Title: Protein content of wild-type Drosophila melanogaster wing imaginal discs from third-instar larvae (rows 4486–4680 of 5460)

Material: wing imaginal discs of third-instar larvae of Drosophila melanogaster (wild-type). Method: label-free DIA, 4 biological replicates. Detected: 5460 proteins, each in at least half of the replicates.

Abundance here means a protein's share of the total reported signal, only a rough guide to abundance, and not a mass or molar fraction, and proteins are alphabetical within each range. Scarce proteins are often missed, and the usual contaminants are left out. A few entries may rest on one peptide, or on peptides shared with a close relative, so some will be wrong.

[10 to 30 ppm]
gene	accession	name
5PtaseI	B7Z0Q2	inositol-polyphosphate 5-phosphatase
Alp4	Q24238	Alkaline phosphatase 4
Ance-4	A1Z7M8	Angiotensin-converting enzyme
anon-WO0242455.53	A1Z7S4	Uncharacterized protein, isoform D
B4	Q9VJX3	B4, isoform A
BEST:LD10347	Q8IMV0	LD10347p
beta3GalTII	A1Z7G9	Hexosyltransferase
bs	Q24535	Serum response factor homolog
Cda4	Q9VR69	Chitin deacetylase-like 4
CenG1A	Q9NGC3	Centaurin-gamma-1A
cg11403	Q9XZS9	EG:33C11.2 protein
CG13886	Q9W0M6	LD06737p1
CG14683	Q9VGY5	Probable methyltransferase-like protein 15 homolog
CG4639	Q8T051	LD28458p
CG6179	Q9VWV8	Nitric oxide synthase-interacting protein homolog
Cln7	Q9VS51	Cln7, isoform A
Cys	P23779	Cystatin-like protein
Dlip1	M9PGR0	Dorsal interacting protein 1, isoform B
Dmel\CG10208	Q9VCH7	RE64534p
Dmel\CG10631	Q9VIS5	Uncharacterized protein
Dmel\CG12213	A8JQY2	Uncharacterized protein, isoform C
Dmel\CG12795	Q9VQQ7	LD41381p
Dmel\CG1635	Q95TK5	LD44914p
Dmel\CG2641	Q9VI00	FI24305p1
Dmel\CG31637	Q9VMC3	LD35051p
Dmel\CG32163	Q8IQP3	Protein NATD1
Dmel\CG32373	Q8SYF5	RE64043p
Dmel\CG3880	Q9W115	FI14130p
Dmel\CG5439	Q9VK31	LD35592p
Dmel\CG5515	Q9VCB9	FI08802p
Dmel\CG5758	Q0E8P5	FI05614p
Dmel\CG5828	Q9VMU2	4'-phosphopantetheine phosphatase
Dmel\CG6414	Q9W4N5	Carboxylic ester hydrolase
Dmel\CG7322	Q9VWP2	RH57257p
Dmel\CG7536	Q9VWZ2	LD30826p
Dmel\CG7744	A1ZBL2	FI17509p1
Dmel\CG8321	Q7K0Q0	LD43023p
Dmel\CG9114	Q9VXW5	LD21606p
Dmel\CG9117	Q9VMI8	Metallo-beta-lactamase domain-containing protein 1
dop	Q9VUQ9	non-specific serine/threonine protein kinase
drosha	Q7KNF1	Drosha
EG:103E12.3	M9PGK1	Glycosyltransferase family 92 protein
EG:171E4.4	Q9W569	GEO08311p1
Exd2	Q9VGN7	Exonuclease 3'-5' domain-containing protein 2
Fur2	P30432	Furin-like protease 2
GatA	Q9VE09	Glutamyl-tRNA(Gln) amidotransferase subunit A, mitochondrial
Git	Q95RG8	ARF GTPase-activating protein Git
Gnmt	Q9VG42	Glycine N-methyltransferase
HDAC4	M9PHQ2	histone deacetylase
Hsf	P22813	Heat shock factor protein
InR	P09208	Insulin-like receptor
kkv	Q8IPN4	chitin synthase
l(3)04053	Q9VNR6	Lethal (3) 04053
lmgA	Q7KA43	Anaphase-promoting complex subunit 11
MED15	Q9Y149	Mediator of RNA polymerase II transcription subunit 15
Mer	Q24564	Moesin/ezrin/radixin homolog 2
Mesh1	Q9VAM9	Guanosine-3',5'-bis(diphosphate) 3'-pyrophosphohydrolase MESH1
Mtx2	Q9VW58	LD33138p
ohgt	Q9VH36	Protein cereblon
PGAP1	Q9W495	GPI inositol-deacylase
PTPMT1	Q86BN8	Phosphatidylglycerophosphatase and protein-tyrosine phosphatase 1
Rab3-GAP	Q9VKB9	Rab3 GTPase-activating protein non-catalytic subunit
RabGGTb	Q9XZ68	Geranylgeranyl transferase type-2 subunit beta
Rilpl	O76878	RILP-like protein homolog
Sema1a	Q24322	Semaphorin-1A
shrb	Q8T0Q4	Charged multivesicular body protein 4
sp3	Q0KI33	Spermathreecae, isoform F
Spt	Q8SYP8	RE47911p
Start1	Q9W145	Steroidogenic acute regulatory protein-like
Strn-Mlck	A0A0B4KG35	Stretchin-Mlck, isoform U
tai	M9ND53	Taiman, isoform G
Tps1	Q9Y119	BcDNA.GH08860
trx	P20659	Histone-lysine N-methyltransferase trithorax
wake	X4YX01	Wide awake
wb	Q8IP51	Wing blister, isoform B

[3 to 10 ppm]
gene	accession	name
28557659	Q9VQ04	CG5565 protein
Acsf2	Q9VMR6	Acyl-CoA synthetase family member 2
adp	Q7K7W5	Adipose protein
ana1	Q9VC64	Anastral spindle 1, isoform A
anon-63BC-T3	Q960J7	LD47616p
anon-WO0118547.111	Q9VVM0	Uncharacterized protein, isoform C
anon-WO0140519.187	Q8INW8	GH03493p
apt	A0A0B4KGD0	Regulatory protein zeste
asrij	Q9W1X9	OCIA domain-containing protein 1
CAH1	Q9V396	Carbonic anhydrase
CG14261	A0A0B4LHR8	Uncharacterized protein, isoform G
CG1733	Q960J9	LD47544p
CG5098	Q6AWG9	Uncharacterized protein CG5098
CG6183	Q7JWE2	GH09427p
CG8810	A1Z933	GEO02273p1
ClC-c	Q9VUY1	Chloride channel protein
cpo	Q01617	Protein couch potato
crm	O76906	Protein cramped
Ctr1A	M9NE97	Copper transport protein
Ctu2	Q9VIV3	Cytoplasmic tRNA 2-thiolation protein 2
Cubn	Q9W332	Cubilin homolog
CycK	Q961D1	Cyclin K, isoform A
Der-2	Q9VEU2	Derlin
dgrn	Q9VNJ0	RING-type E3 ubiquitin transferase
Dic1	Q9Y166	BcDNA.GH02431
Dll	P20009	Homeotic protein distal-less
dlt	Q8T626	Protein disks lost
Dmel\CG10053	Q9VI83	G patch domain-containing protein 11
Dmel\CG11125	Q6NMT8	AT01712p
Dmel\CG11456	Q9VPA2	Uncharacterized protein, isoform A
Dmel\CG13698	Q9VVN1	GH19567p
Dmel\CG13742	A0A0B4KEF7	Uncharacterized protein, isoform C
Dmel\CG1463	Q8SX25	Box C/D snoRNA protein 1
Dmel\CG15744	Q7KV24	Adhesion G protein-coupled receptor A3
Dmel\CG17292	Q7K3Z8	GH01208p
Dmel\CG31917	Q9VMV7	RE52596p2
Dmel\CG34140	Q0E8K6	tRNA pseudouridine synthase
Dmel\CG3437	Q9VSZ4	SAC3/GANP/THP3 conserved domain-containing protein
Dmel\CG42762	M9MRL4	Secreted protein
Dmel\CG4496	Q9VM37	FI17813p1
Dmel\CG4497	Q9VM36	LD43863p
Dmel\CG4594	Q9VL67	Enoyl-CoA delta isomerase 1, mitochondrial
Dmel\CG5346	Q9VCZ2	FI07970p
Dmel\CG5973	Q9VM11	HL01515p
Dmel\CG7054	Q9VD02	GH14779p
Dmel\CG7071	Q8SXS0	RE40914p
Dmel\CG7376	Q9VRV2	Uncharacterized protein, isoform A
Dmel\CG7492	Q9VS98	LD12639p
Dmel\CG8944	Q9VXQ6	LD18191p
Dmel\CG9609	Q9VXB4	LD35155p
DNAlig4	Q9VYA5	DNA ligase 4
Drak	Q0KHT7	Death-associated protein kinase related
Drep1	A0A0B4KFQ3	DNAation factor-related protein 1, isoform B
Ell	Q9VW51	RNA polymerase II elongation factor Ell
Exn	Q9VVC6	Ephexin, isoform D
Fancl	Q8T913	E3 ubiquitin-protein ligase Fancl
Fdx1	P37193	Adrenodoxin-like protein 1, mitochondrial
Galk	Q95U34	GH11113p
Gdap2	Q7JUR6	Protein GDAP2 homolog
Golgin104	Q9VV40	Golgin 104
grnd	Q9VJ83	Tumor necrosis factor receptor superfamily member grnd
Gtf3c3	Q7JVW5	LD44919p
hbs	A1Z9X4	Hibris, isoform B
HSPBAP1	Q9VB06	HSPB1 associated protein 1
Ing5	Q9VJY8	Inhibitor of growth protein 5
Iqsec	Q9VP80	FI21420p1
Irk1	A0A0B4KH86	Inwardly rectifying potassium channel 1, isoform F
Kdm3	Q9VHC5	Lysine-specific demethylase 3
kek1	Q9VK54	Kekkon 1, isoform B
LD30049	Q9W047	LD30049p
Lrch	Q960C5	Leucine-rich repeat and calponin homology domain-containing protein
LSm-4	Q76NP9	COMM domain-containing protein 5
mam	P21519	Neurogenic protein mastermind
MCU	Q8IQ70	Calcium uniporter protein, mitochondrial
Mrm2	Q9VDT6	rRNA methyltransferase 2, mitochondrial
mTerf3	Q9VPD5	Transcription termination factor 3, mitochondrial
mute	A8DYH1	Muscle wasted, isoform C
mxt	Q9VR35	Eukaryotic translation initiation factor 4E-binding protein Mextli
ND-24	Q9VX36	NADH dehydrogenase (Ubiquinone) 24 kDa subunit, isoform A
ND-B15	Q6IDF5	NADH dehydrogenase [ubiquinone] 1 beta subcomplex subunit 4
Nep1	Q9W436	Neprilysin-1
Not10	Q9V3G6	CCR4-NOT transcription complex subunit 10
NP15.6	Q9V3L7	NADH dehydrogenase [ubiquinone] 1 beta subcomplex subunit 11, mitochondrial
Oat	Q9VW26	Ornithine aminotransferase, mitochondrial
Oatp74D	Q9VVH9	Solute carrier organic anion transporter family member 74D
Orc6	Q9Y1B2	Origin recognition complex subunit 6
pad	Q9VEW6	IP01015p
pain	Q9W0Y6	Transient receptor potential cation channel protein painless
Pi3K59F	Q9W1M7	Phosphatidylinositol 3-kinase catalytic subunit type 3
Pif1	Q9VQR3	ATP-dependent DNA helicase PIF1
pre-mod(mdg4)-C	A0A0B4LIG1	Pre-mod(Mdg4)-C, isoform B
pre-mod(mdg4)-W	A0A0B4JCZ3	Pre-mod(Mdg4)-W, isoform A
rdx	Q9VFP2	Protein roadkill
RN-tre	A1Z9K4	Related to the N terminus of tre oncogene, isoform A
Saysd1	Q9VBW0	SAYSvFN domain-containing protein 1
Sgf29	Q9W2I4	SAGA-associated factor 29kDa
sigmar	Q7KVH9	Protein salivary glands marred
spn-A	Q27297	DNA repair protein Rad51 homolog
Spn88Eb	Q9VFC1	CG6687 protein
spri	Q8MQW8	Protein sprint
Spt3	Q9VGE2	SAGA complex subunit Spt3
Spx	Q9W424	Splicing factor 3B subunit 4
sro	Q9VAH3	Short-chain dehydrogenase/reductase
sun	Q9VXN2	Protein stunted
SWIP	Q9VXH9	WASH complex subunit 4
Sys1	Q9VHP1	Protein SYS1 homolog
Syx7	Q7K0X9	LD23667p
Tango11	Q961C9	Transport and Golgi organization protein 11
Tif-IA	Q9V9M6	LD10456p
tnc	D0UGE6	Tenectin isoform 1
toc	Q9VQM0	Toucan, isoform A
tos	Q24558	Exonuclease 1
Tsp74F	Q7JZI2	Tetraspanin
Tsp96F	A0A0B4KH03	Tetraspanin
tub	P22812	Protein Tube
uncNacbeta	Q9VPR2	Transcription factor BTF3
Vago	Q9VZ35	Protein Vago
Vha68-1/Vha68-2	P48602	V-type proton ATPase catalytic subunit A isoform 1
wge	Q3LHL9	Protein winged eye
Xpac	P28518	DNA repair protein complementing XP-A cells homolog